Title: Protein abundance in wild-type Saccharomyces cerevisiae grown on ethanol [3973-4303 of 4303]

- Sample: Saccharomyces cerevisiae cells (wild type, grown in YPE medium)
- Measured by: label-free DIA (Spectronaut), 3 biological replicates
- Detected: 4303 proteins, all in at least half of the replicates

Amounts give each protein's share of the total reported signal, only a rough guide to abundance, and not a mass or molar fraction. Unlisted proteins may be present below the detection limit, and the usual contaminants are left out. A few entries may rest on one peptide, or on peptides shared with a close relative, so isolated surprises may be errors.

3973. LAA2, Clathrin adapter accessory protein LAA2 [P32788]: 4.4 ppm
3974. NSL1, Kinetochore-associated protein NSL1 [Q12143]: 4.4 ppm
3975. UAF30, Upstream activation factor subunit UAF30 [Q08747]: 4.4 ppm
3976. BCK2, Protein BCK2 [P33306]: 4.4 ppm
3977. RRN9, RNA polymerase I-specific transcription initiation factor RRN9 [P53437]: 4.4 ppm
3978. RNH201, Ribonuclease H2 subunit A [P53942]: 4.4 ppm
3979. MST28, Multicopy suppressor of SEC21 protein 28 [P39552]: 4.4 ppm
3980. RKM1, Ribosomal lysine N-methyltransferase 1 [Q08961]: 4.4 ppm
3981. YGR026W, Uncharacterized membrane protein YGR026W [P53217]: 4.3 ppm
3982. VAM6, Vacuolar morphogenesis protein 6 [Q07468]: 4.3 ppm
3983. KHA1, K(+)/H(+) antiporter 1 [P40309]: 4.3 ppm
3984. PDR10, ATP-dependent permease PDR10 [P51533]: 4.3 ppm
3985. SCM3, Protein SCM3 [Q12334]: 4.3 ppm
3986. REG2, Protein REG2 [P38232]: 4.3 ppm
3987. PRP22, Pre-mRNA-splicing factor ATP-dependent RNA helicase PRP22 [P24384]: 4.3 ppm
3988. TTI1, TEL2-interacting protein 1 [P36097]: 4.3 ppm
3989. TEL2, Telomere length regulation protein TEL2 [P53038]: 4.3 ppm
3990. AIM33, Uncharacterized oxidoreductase AIM33 [Q04516]: 4.3 ppm
3991. DAS1, F-box protein DAS1 [P47005]: 4.3 ppm
3992. YHR078W, Uncharacterized protein YHR078W [P38799]: 4.3 ppm
3993. GID10, GID complex substrate-recognition subunit 10 [P53242]: 4.2 ppm
3994. UBP9, Ubiquitin carboxyl-terminal hydrolase 9 [P39967]: 4.2 ppm
3995. PDS1, Securin [P40316]: 4.2 ppm
3996. NIS1, Protein NIS1 [P53939]: 4.2 ppm
3997. FET4, Low-affinity Fe(2+) transport protein [P40988]: 4.2 ppm
3998. HIR3, Histone transcription regulator 3 [P47171]: 4.2 ppm
3999. PAD1, Flavin prenyltransferase PAD1, mitochondrial [P33751]: 4.2 ppm
4000. USV1, Nutrient and stress factor 1 [Q12132]: 4.2 ppm
4001. ITR1, Myo-inositol transporter 1 [P30605]: 4.2 ppm
4002. CTF8, Chromosome transmission fidelity protein 8 [P38877]: 4.2 ppm
4003. AGC1, Mitochondrial aspartate-glutamate transporter AGC1 [Q12482]: 4.2 ppm
4004. KTR7, Probable mannosyltransferase KTR7 [P40504]: 4.1 ppm
4005. PMD1, Negative regulator of sporulation PMD1 [P32634]: 4.1 ppm
4006. RTC1, Restriction of telomere capping protein 1 [Q08281]: 4.1 ppm
4007. PSF1, DNA replication complex GINS protein PSF1 [Q12488]: 4.1 ppm
4008. MTC5, Maintenance of telomere capping protein 5 [Q03897]: 4.1 ppm
4009. INN1, Ingression protein 1 [P53901]: 4.1 ppm
4010. RAD30, DNA polymerase eta [Q04049]: 4.1 ppm
4011. INP1, Inheritance of peroxisomes protein 1 [Q03694]: 4.1 ppm
4012. LMO1, ELMO family protein LMO1 [Q07799]: 4.1 ppm
4013. MPS2, Monopolar spindle protein 2 [P53159]: 4.1 ppm
4014. ATF1, Alcohol O-acetyltransferase 1 [P40353]: 4.1 ppm
4015. GLD1, Golgi/endosome-localized DSC protein 1 [Q06104]: 4.1 ppm
4016. CNL1, Biogenesis of lysosome-related organelles complex 1 subunit CNL1 [Q06333]: 4.1 ppm
4017. TY1A-MR1, Transposon Ty1-MR1 Gag polyprotein [Q04215]: 4.1 ppm
4018. YPL162C, Vacuolar membrane protein YPL162C [Q12042]: 4.1 ppm
4019. VPS64, Vacuolar protein sorting-associated protein 64 [Q03944]: 4 ppm
4020. MET2, Homoserine O-acetyltransferase [P08465]: 4 ppm
4021. SAS5, Something about silencing protein 5 [Q99314]: 4 ppm
4022. DOC1, Anaphase-promoting complex subunit DOC1 [P53068]: 4 ppm
4023. TRS33, Trafficking protein particle complex subunit 33 [Q99394]: 4 ppm
4024. RRN3, RNA polymerase I-specific transcription initiation factor RRN3 [P36070]: 4 ppm
4025. PCT1, Choline-phosphate cytidylyltransferase [P13259]: 4 ppm
4026. MSS1, tRNA modification GTPase MSS1, mitochondrial [P32559]: 4 ppm
4027. AAD16, Putative aryl-alcohol dehydrogenase AAD16 [Q02895]: 3.9 ppm
4028. MDM34, Mitochondrial distribution and morphology protein 34 [P53083]: 3.9 ppm
4029. MOD5, tRNA dimethylallyltransferase [P07884]: 3.9 ppm
4030. PRP45, Pre-mRNA-processing protein 45 [P28004]: 3.9 ppm
4031. ECM3, Protein ECM3 [Q99252]: 3.9 ppm
4032. RGT1, Glucose transport transcription regulator RGT1 [P32862]: 3.9 ppm
4033. VPS8, Vacuolar protein sorting-associated protein 8 [P39702]: 3.9 ppm
4034. BAS1, Myb-like DNA-binding protein BAS1 [P22035]: 3.9 ppm
4035. TOF1, Topoisomerase 1-associated factor 1 [P53840]: 3.8 ppm
4036. SKG6, Protein SKG6 [P32900]: 3.8 ppm
4037. LYS5, L-aminoadipate-semialdehyde dehydrogenase-phosphopantetheinyl transferase [P50113]: 3.8 ppm
4038. YND1, Golgi apyrase [P40009]: 3.8 ppm
4039. NUR1, Nuclear rim protein 1 [Q12066]: 3.8 ppm
4040. VMA16, V-type proton ATPase subunit c'' [P23968]: 3.8 ppm
4041. VPS3, Vacuolar protein sorting-associated protein 3 [P23643]: 3.8 ppm
4042. CDC4, Cell division control protein 4 [P07834]: 3.8 ppm
4043. TPO4, Polyamine transporter 4 [Q12256]: 3.8 ppm
4044. SCC2, Sister chromatid cohesion protein 2 [Q04002]: 3.8 ppm
4045. TMN3, Transmembrane 9 superfamily member 3 [P40071]: 3.8 ppm
4046. HXT4, Low-affinity glucose transporter HXT4 [P32467]: 3.7 ppm
4047. YBR197C, Uncharacterized protein YBR197C [P38306]: 3.7 ppm
4048. ECM22, Sterol regulatory element-binding protein ECM22 [Q05958]: 3.7 ppm
4049. ORC3, Origin recognition complex subunit 3 [P54790]: 3.7 ppm
4050. MCM22, Inner kinetochore subunit MCM22 [P47167]: 3.7 ppm
4051. HOS4, Protein HOS4 [P40480]: 3.7 ppm
4052. MMP1, S-methylmethionine permease 1 [Q12372]: 3.7 ppm
4053. YOR296W, Uncharacterized protein YOR296W [Q08748]: 3.7 ppm
4054. LAS1, Protein LAS1 [P36146]: 3.7 ppm
4055. HIP1, Histidine permease [P06775]: 3.6 ppm
4056. RNH1, Ribonuclease H [Q04740]: 3.6 ppm
4057. YPL150W, Putative serine/threonine-protein kinase YPL150W [Q12152]: 3.6 ppm
4058. DSC2, DSC E3 ubiquitin ligase complex subunit 2 [Q08232]: 3.6 ppm
4059. YBL086C, Uncharacterized protein YBL086C [P38177]: 3.6 ppm
4060. TRE1, Uncharacterized protein TRE1 [Q08919]: 3.5 ppm
4061. STP3, Zinc finger protein STP3 [Q05937]: 3.5 ppm
4062. RIF2, Protein RIF2 [Q06208]: 3.5 ppm
4063. BSD2, Metal homeostatis protein BSD2 [P38356]: 3.5 ppm
4064. ETP1, RING finger protein ETP1 [P38748]: 3.5 ppm
4065. BLS1, Biogenesis of lysosome-related organelles complex 1 subunit BLS1 [Q06071]: 3.5 ppm
4066. SSN2, Mediator of RNA polymerase II transcription subunit 13 [P38931]: 3.5 ppm
4067. ZIM17, Mitochondrial protein import protein ZIM17 [P42844]: 3.5 ppm
4068. STE5, Protein STE5 [P32917]: 3.5 ppm
4069. DCK1, DOCK-like protein 1 [Q06409]: 3.5 ppm
4070. ZRT2, Zinc-regulated transporter 2 [Q12436]: 3.5 ppm
4071. RAD9, DNA repair protein RAD9 [P14737]: 3.4 ppm
4072. DFG10, Polyprenal reductase [P40526]: 3.4 ppm
4073. CHS2, Chitin synthase 2 [P14180]: 3.4 ppm
4074. PRP24, U4/U6 snRNA-associated-splicing factor PRP24 [P49960]: 3.4 ppm
4075. YIL001W, Ankyrin repeat-containing protein YIL001W [P40560]: 3.4 ppm
4076. YMR253C, Uncharacterized membrane protein YMR253C [Q04835]: 3.4 ppm
4077. ATG38, PtdIns3K complex I subunit atg38 [Q05789]: 3.4 ppm
4078. PRM5, Pheromone-regulated membrane protein 5 [P40476]: 3.4 ppm
4079. MCM10, Minichromosome maintenance protein 10 [P32354]: 3.3 ppm
4080. OAF3, Oleate activated transcription factor 3 [P36023]: 3.3 ppm
4081. OKP1, Inner kinetochore subunit OKP1 [P53298]: 3.3 ppm
4082. RIM101, pH-response transcription factor pacC/RIM101 [P33400]: 3.3 ppm
4083. VPS71, Vacuolar protein sorting-associated protein 71 [Q03433]: 3.3 ppm
4084. FUN19, SWIRM domain-containing protein FUN19 [P28003]: 3.3 ppm
4085. UBC6, Ubiquitin-conjugating enzyme E2 6 [P33296]: 3.2 ppm
4086. UPC2, Sterol uptake control protein 2 [Q12151]: 3.2 ppm
4087. DUS4, tRNA-dihydrouridine(20a/20b) synthase [NAD(P)+] [Q06063]: 3.2 ppm
4088. SMP3, GPI mannosyltransferase 4 [Q04174]: 3.2 ppm
4089. LTE1, Guanine nucleotide exchange factor LTE1 [P07866]: 3.2 ppm
4090. YNL320W, Uncharacterized membrane protein YNL320W [P42840]: 3.2 ppm
4091. EKI1, Ethanolamine kinase [Q03764]: 3.2 ppm
4092. AHC2, ADA histone acetyltransferase complex component 2 [P25649]: 3.2 ppm
4093. NTH2, Probable trehalase [P35172]: 3.2 ppm
4094. CSI1, Cop9 signalosome-interactor 1 [Q04368]: 3.2 ppm
4095. ASI2, Protein ASI2 [P53895]: 3.1 ppm
4096. PSF2, DNA replication complex GINS protein PSF2 [P40359]: 3.1 ppm
4097. SAS3, Histone acetyltransferase SAS3 [P34218]: 3.1 ppm
4098. MGA2, Protein MGA2 [P40578]: 3.1 ppm
4099. TOF2, Topoisomerase 1-associated factor 2 [Q02208]: 3.1 ppm
4100. CSG2, Mannosyl phosphorylinositol ceramide synthase regulatory protein CSG2 [P35206]: 3.1 ppm
4101. CTS2, Sporulation-specific chitinase 2 [Q06350]: 3 ppm
4102. STE6, Alpha-factor-transporting ATPase [P12866]: 3 ppm
4103. MSH3, DNA mismatch repair protein MSH3 [P25336]: 3 ppm
4104. HEM25, Mitochondrial glycine transporter [Q07534]: 3 ppm
4105. YNL193W, Uncharacterized protein YNL193W [P53870]: 3 ppm
4106. OAR1, 3-oxoacyl-[acyl-carrier-protein] reductase [P35731]: 3 ppm
4107. SPP382, Pre-mRNA-splicing factor SPP382 [Q06411]: 3 ppm
4108. DAD4, DASH complex subunit DAD4 [P69851]: 3 ppm
4109. SFK1, Protein SFK1 [P35735]: 3 ppm
4110. TRF5, Poly(A) RNA polymerase protein 1 [P48561]: 3 ppm
4111. YDR444W, Putative lipase YDR444W [Q04093]: 3 ppm
4112. YDR222W, SVF1-like protein YDR222W [Q04925]: 2.9 ppm
4113. SLI15, Inner centromere protein SLI15 [P38283]: 2.9 ppm
4114. AFT2, Iron-regulated transcriptional activator AFT2 [Q08957]: 2.9 ppm
4115. SHE1, Mitotic spindle-associated protein SHE1 [P38200]: 2.9 ppm
4116. YJR124C, Uncharacterized membrane protein YJR124C [P47159]: 2.9 ppm
4117. YNL190W, Hydrophilin YNL190W [P53872]: 2.9 ppm
4118. ATG16, Autophagy protein 16 [Q03818]: 2.9 ppm
4119. SNO4/HSP33/HSP32, Probable glutathione-independent glyoxalase SNO4 [Q04902]: 2.9 ppm
4120. AIR1, Protein AIR1 [P40507]: 2.9 ppm
4121. OAF1, Oleate-activated transcription factor 1 [P39720]: 2.9 ppm
4122. EAF5, Chromatin modification-related protein EAF5 [P39995]: 2.9 ppm
4123. NSE3, Non-structural maintenance of chromosome element 3 [Q05541]: 2.9 ppm
4124. LSM3, LSM complex subunit LSM3 [P57743]: 2.9 ppm
4125. LDB17, Protein LDB17 [Q12342]: 2.9 ppm
4126. AVT4, Vacuolar amino acid transporter 4 [P50944]: 2.8 ppm
4127. NUD1, Protein NUD1 [P32336]: 2.8 ppm
4128. APC1, Anaphase-promoting complex subunit 1 [P53886]: 2.8 ppm
4129. TCA17, TRAPP-associated protein TCA17 [P32613]: 2.8 ppm
4130. NCA3, Beta-glucosidase-like protein NCA3, mitochondrial [P46955]: 2.8 ppm
4131. MRS3, Mitochondrial RNA-splicing protein MRS3 [P10566]: 2.8 ppm
4132. MET30, F-box protein MET30 [P39014]: 2.8 ppm
4133. SAS4, Something about silencing protein 4 [Q04003]: 2.7 ppm
4134. ULS1, ATP-dependent helicase ULS1 [Q08562]: 2.7 ppm
4135. YML020W, Uncharacterized protein YML020W [Q03722]: 2.7 ppm
4136. RAD14, DNA repair protein RAD14 [P28519]: 2.7 ppm
4137. YKL133C, Protein MRG3-like [P36066]: 2.6 ppm
4138. ARG80, Arginine metabolism regulation protein I [P07249]: 2.6 ppm
4139. NTO1, NuA3 HAT complex component NTO1 [Q12311]: 2.6 ppm
4140. XRS2, DNA repair protein XRS2 [P33301]: 2.6 ppm
4141. MRX1, MIOREX complex component 1 [P40050]: 2.6 ppm
4142. BUD9, Bud site selection protein 9 [P53226]: 2.6 ppm
4143. MIM2, Mitochondrial import protein 2 [Q3E798]: 2.6 ppm
4144. SYT1, Arf guanine nucleotide exchange factor SYT1 [Q06836]: 2.5 ppm
4145. GZF3, Protein GZF3 [P42944]: 2.5 ppm
4146. LAM1, Membrane-anchored lipid-binding protein LAM1 [P38851]: 2.5 ppm
4147. DYN1, Dynein heavy chain, cytoplasmic [P36022]: 2.5 ppm
4148. MRC1, Mediator of replication checkpoint protein 1 [P25588]: 2.5 ppm
4149. TDP1, Tyrosyl-DNA phosphodiesterase 1 [P38319]: 2.5 ppm
4150. CWC24, Pre-mRNA-splicing factor CWC24 [P53769]: 2.5 ppm
4151. KIP2, Kinesin-like protein KIP2 [P28743]: 2.5 ppm
4152. POP8, Ribonucleases P/MRP protein subunit POP8 [P38208]: 2.5 ppm
4153. KIP3, Kinesin-like protein KIP3 [P53086]: 2.5 ppm
4154. BUD8, Bud site selection protein 8 [P41698]: 2.5 ppm
4155. NGL3, Probable RNA exonuclease NGL3 [Q03210]: 2.4 ppm
4156. MMR1, Mitochondrial MYO2 receptor-related protein 1 [Q06324]: 2.4 ppm
4157. ORC2, Origin recognition complex subunit 2 [P32833]: 2.4 ppm
4158. MRS1, Mitochondrial RNA-splicing protein MRS1 [P07266]: 2.4 ppm
4159. ART5, Arrestin-related trafficking adapter 5 [P53244]: 2.4 ppm
4160. ROM1, RHO1 GDP-GTP exchange protein 1 [P53046]: 2.4 ppm
4161. MPH1, ATP-dependent DNA helicase MPH1 [P40562]: 2.4 ppm
4162. HAP4, Transcriptional activator HAP4 [P14064]: 2.4 ppm
4163. HAP1, Heme-responsive zinc finger transcription factor HAP1 [P0CE41]: 2.4 ppm
4164. YNL234W, Uncharacterized globin-like protein YNL234W [P53857]: 2.4 ppm
4165. RIM13, Calpain-like protease 1 [Q03792]: 2.4 ppm
4166. EAT1, Ethanol acetyltransferase 1 [P53208]: 2.3 ppm
4167. CCH1, Calcium-channel protein CCH1 [P50077]: 2.3 ppm
4168. FDO1, Protein FDO1 [P40214]: 2.3 ppm
4169. TRE2, Putative zinc metalloprotease TRE2 [Q08693]: 2.3 ppm
4170. POR2, Non-selective voltage-gated ion channel 2 [P40478]: 2.3 ppm
4171. TPO2, Polyamine transporter 2 [P53283]: 2.3 ppm
4172. CBF2, Centromere DNA-binding protein complex CBF3 subunit A [P32504]: 2.3 ppm
4173. RRN5, RNA polymerase I-specific transcription initiation factor RRN5 [Q02983]: 2.3 ppm
4174. YNL058C, Vacuolar membrane protein YNL058C [P53947]: 2.3 ppm
4175. AEP3, ATPase expression protein 3 [Q12089]: 2.3 ppm
4176. APP1, Phosphatidate phosphatase APP1 [P53933]: 2.3 ppm
4177. PPN2, Zinc-dependent endopolyphosphatase [P40152]: 2.3 ppm
4178. VTH1/VTH2, VPS10 homolog 1 [P40438]: 2.3 ppm
4179. MET31, Transcriptional regulator MET31 [Q03081]: 2.3 ppm
4180. STP1, Transcription factor STP1 [Q00947]: 2.3 ppm
4181. IRC6, Increased recombination centers protein 6 [P43615]: 2.3 ppm
4182. SED1, Cell wall protein SED1 [Q01589]: 2.2 ppm
4183. AUR1, Inositol phosphorylceramide synthase catalytic subunit AUR1 [P36107]: 2.2 ppm
4184. MIP1, DNA polymerase gamma [P15801]: 2.2 ppm
4185. OPT1, Oligopeptide transporter 1 [P40897]: 2.2 ppm
4186. IMA1, Oligo-1,6-glucosidase IMA1 [P53051]: 2.2 ppm
4187. NTG1, Endonuclease III homolog 1 [P31378]: 2.2 ppm
4188. YEH2, Sterol esterase 2 [Q07950]: 2.2 ppm
4189. YLR108C, BTB/POZ domain-containing protein YLR108C [Q12259]: 2.1 ppm
4190. SME1, Small nuclear ribonucleoprotein E [Q12330]: 2.1 ppm
4191. YPL191C, Ubiquitin carboxyl-terminal hydrolase MIY1 [Q08930]: 2.1 ppm
4192. YPR147C, Lipid droplet-associated triacylglycerol lipase [Q06522]: 2 ppm
4193. BSC6, Bypass of stop codon protein 6 [Q08280]: 2 ppm
4194. DER1, Degradation in the endoplasmic reticulum protein 1 [P38307]: 2 ppm
4195. MSC2, Probable zinc transporter MSC2 [Q03455]: 2 ppm
4196. CAN1, Arginine permease CAN1 [P04817]: 2 ppm
4197. TEA1, TY1 enhancer activator [P47988]: 2 ppm
4198. BNR1, BNI1-related protein 1 [P40450]: 2 ppm
4199. NEJ1, Non-homologous end-joining protein 1 [Q06148]: 2 ppm
4200. IRC21, Increased recombination centers protein 21 [Q04772]: 2 ppm
4201. GDS1, Protein GDS1 [P41913]: 2 ppm
4202. PIF1, ATP-dependent DNA helicase PIF1 [P07271]: 2 ppm
4203. DSF2, Protein DSF2 [P38213]: 2 ppm
4204. ASI1, ERAD-associated E3 ubiquitin-protein ligase ASI1 [P54074]: 2 ppm
4205. ITR2, Myo-inositol transporter 2 [P30606]: 2 ppm
4206. PUS6, tRNA pseudouridine(31) synthase [P53294]: 2 ppm
4207. KIN3, Serine/threonine-protein kinase KIN3 [P22209]: 2 ppm
4208. FIG4, Polyphosphoinositide phosphatase [P42837]: 1.9 ppm
4209. ERD1, Protein ERD1 [P16151]: 1.9 ppm
4210. MPP6, M-phase phosphoprotein 6 homolog [P53725]: 1.9 ppm
4211. SEN15, tRNA-splicing endonuclease subunit SEN15 [Q04675]: 1.9 ppm
4212. EGT2, Protein EGT2 [P42835]: 1.9 ppm
4213. PSR2, Probable phosphatase PSR2 [Q07949]: 1.9 ppm
4214. NAM8, Protein NAM8 [Q00539]: 1.9 ppm
4215. PRP16, Pre-mRNA-splicing factor ATP-dependent RNA helicase PRP16 [P15938]: 1.9 ppm
4216. MSN4, Zinc finger protein MSN4 [P33749]: 1.9 ppm
4217. DPB2, DNA polymerase epsilon subunit B [P24482]: 1.8 ppm
4218. ALK1, Serine/threonine-protein kinase Haspin homolog ALK1 [P43633]: 1.8 ppm
4219. TPP1, Polynucleotide 3'-phosphatase [Q03796]: 1.8 ppm
4220. YMR1, Phosphoinositide 3-phosphatase [P47147]: 1.8 ppm
4221. ADF1, Antisense of depressing factor protein 1 [Q2V2Q1]: 1.8 ppm
4222. CHS6, Chitin biosynthesis protein CHS6 [P40955]: 1.8 ppm
4223. FRT1, Protein HPH1 [Q99332]: 1.8 ppm
4224. RCR2, Protein RCR2 [Q03446]: 1.8 ppm
4225. KAR4, Karyogamy protein KAR4 [P25583]: 1.8 ppm
4226. SEN2, tRNA-splicing endonuclease subunit SEN2 [P16658]: 1.8 ppm
4227. MSG5, Tyrosine-protein phosphatase MSG5 [P38590]: 1.8 ppm
4228. MGS1, DNA-dependent ATPase MGS1 [P40151]: 1.7 ppm
4229. MLF3, Protein MLF3 [P32047]: 1.7 ppm
4230. TY1B-H, Transposon Ty1-H Gag-Pol polyprotein [O13535]: 1.7 ppm
4231. ISU2, Iron sulfur cluster assembly protein 2, mitochondrial [Q12056]: 1.7 ppm
4232. YBR062C, Uncharacterized RING finger protein YBR062C [P38239]: 1.7 ppm
4233. YLR278C, Uncharacterized transcriptional regulatory protein YLR278C [Q05854]: 1.6 ppm
4234. YNL095C, Uncharacterized transporter YNL095C [P53932]: 1.6 ppm
4235. CPR4, Peptidyl-prolyl cis-trans isomerase CPR4 [P25334]: 1.6 ppm
4236. LRS4, Monopolin complex subunit LRS4 [Q04087]: 1.6 ppm
4237. SPT14, Phosphatidylinositol N-acetylglucosaminyltransferase GPI3 subunit [P32363]: 1.6 ppm
4238. SNM1, Ribonuclease MRP protein subunit SNM1 [P40993]: 1.6 ppm
4239. ASF2, Anti-silencing protein 2 [P32448]: 1.5 ppm
4240. JNM1, Nuclear migration protein JNM1 [P36224]: 1.5 ppm
4241. UGA3, Transcriptional activator protein UGA3 [P26370]: 1.5 ppm
4242. KRE29, DNA repair protein KRE29 [P40026]: 1.5 ppm
4243. YNR061C, Uncharacterized vacuolar membrane protein YNR061C [P53747]: 1.5 ppm
4244. YBL081W, Uncharacterized protein YBL081W [P38180]: 1.5 ppm
4245. IBD2, Protein IBD2 [P53892]: 1.4 ppm
4246. SRO77, Lethal(2) giant larvae protein homolog SRO77 [P38163]: 1.4 ppm
4247. MRX6, MIOREX complex component 6 [P48564]: 1.4 ppm
4248. LCD1, DNA damage checkpoint protein LCD1 [Q04377]: 1.4 ppm
4249. MSH1, DNA mismatch repair protein MSH1, mitochondrial [P25846]: 1.4 ppm
4250. PPS1, Dual specificity protein phosphatase PPS1 [P38148]: 1.4 ppm
4251. TSC11, Target of rapamycin complex 2 subunit TSC11 [P40061]: 1.4 ppm
4252. SKS1, Serine/threonine-protein kinase SKS1 [Q12505]: 1.3 ppm
4253. SEC59, Dolichol kinase [P20048]: 1.3 ppm
4254. VMA11, V-type proton ATPase subunit c' [P32842]: 1.3 ppm
4255. BET5, Trafficking protein particle complex subunit BET5 [Q03630]: 1.3 ppm
4256. APC5, Anaphase-promoting complex subunit 5 [Q08683]: 1.3 ppm
4257. CDC43, Geranylgeranyl transferase type-1 subunit beta [P18898]: 1.3 ppm
4258. PSF3, DNA replication complex GINS protein PSF3 [Q12146]: 1.2 ppm
4259. APM2, Adaptin medium chain homolog APM2 [P38700]: 1.2 ppm
4260. SRS2, ATP-dependent DNA helicase SRS2 [P12954]: 1.2 ppm
4261. YOL036W, Uncharacterized protein YOL036W [Q08206]: 1.1 ppm
4262. CBP1, Cytochrome B pre-mRNA-processing protein 1 [P07252]: 1.1 ppm
4263. YLR413W, Cell membrane protein YLR413W [Q06689]: 1.1 ppm
4264. YBR238C, RNA-binding protein RMD9-like, mitochondrial [P38330]: 1.1 ppm
4265. CTF3, Inner kinetochore subunit CTF3 [Q12748]: 1.1 ppm
4266. RIT1, tRNA A64-2'-O-ribosylphosphate transferase [P23796]: 1.1 ppm
4267. EFM2, Protein-lysine N-methyltransferase EFM2 [P38347]: 1 ppm
4268. RMP1, Ribonuclease MRP protein subunit RMP1 [Q12530]: 1 ppm
4269. GIS3, Protein GIS3 [Q12418]: 1 ppm
4270. SPT23, Protein SPT23 [P35210]: 1 ppm
4271. NDD1, Nuclear division defective protein 1 [Q08887]: 0.96 ppm
4272. SYM1, Protein SYM1 [Q06563]: 0.94 ppm
4273. YNG1, Protein YNG1 [Q08465]: 0.94 ppm
4274. KAR1, Cell division control protein KAR1 [P11927]: 0.91 ppm
4275. IZH1, ADIPOR-like receptor IZH1 [Q03419]: 0.84 ppm
4276. BIR1, Chromosomal passenger complex protein BIR1 [P47134]: 0.84 ppm
4277. PEP7, Vacuolar segregation protein PEP7 [P32609]: 0.82 ppm
4278. TPN1, Vitamin B6 transporter TPN1 [P53099]: 0.77 ppm
4279. RPI1, Negative RAS protein regulator protein [P23250]: 0.76 ppm
4280. PMP3, Plasma membrane proteolipid 3 [P87284]: 0.76 ppm
4281. CHK1, Serine/threonine-protein kinase CHK1 [P38147]: 0.76 ppm
4282. IRS4, Increased rDNA silencing protein 4 [P36115]: 0.74 ppm
4283. RRN6, RNA polymerase I-specific transcription initiation factor RRN6 [P32786]: 0.74 ppm
4284. HAP5, Transcriptional activator HAP5 [Q02516]: 0.69 ppm
4285. IZH2, ADIPOR-like receptor IZH2 [Q12442]: 0.62 ppm
4286. ENV11, Late endosome and vacuole interface protein 11 [P53246]: 0.6 ppm
4287. HCM1, Forkhead transcription factor HCM1 [P25364]: 0.57 ppm
4288. URN1, Pre-mRNA-splicing factor URN1 [Q06525]: 0.57 ppm
4289. JJJ3, Diphthamide biosynthesis protein 4 [P47138]: 0.53 ppm
4290. FRK1, Fatty acyl-CoA synthetase and RNA processing-associated kinase 1 [Q03002]: 0.44 ppm
4291. MET16, Phosphoadenosine phosphosulfate reductase [P18408]: 0.43 ppm
4292. CDC7, Cell division control protein 7 [P06243]: 0.39 ppm
4293. BMT2, 25S rRNA (adenine(2142)-N(1))-methyltransferase [P38278]: 0.39 ppm
4294. PSY3, Platinum sensitivity protein 3 [Q12318]: 0.38 ppm
4295. SAP4, SIT4-associating protein SAP4 [P53036]: 0.37 ppm
4296. SLX5, E3 ubiquitin-protein ligase complex SLX5-SLX8 subunit SLX5 [P32828]: 0.36 ppm
4297. YJL193W, Uncharacterized transporter YJL193W [P39542]: 0.34 ppm
4298. YMR122W-A, Uncharacterized endoplasmic reticulum membrane protein YMR122W-A [Q3E842]: 0.34 ppm
4299. OGG1, N-glycosylase/DNA lyase [P53397]: 0.33 ppm
4300. NCW2, Cell wall biogenesis protein NCW2 [Q05777]: 0.17 ppm
4301. FAR1, Cyclin-dependent kinase inhibitor FAR1 [P21268]: 0.16 ppm
4302. NSI1, RNA polymerase I termination factor [Q12457]: 0.15 ppm
4303. CHA4, Activatory protein CHA4 [P43634]: 0.072 ppm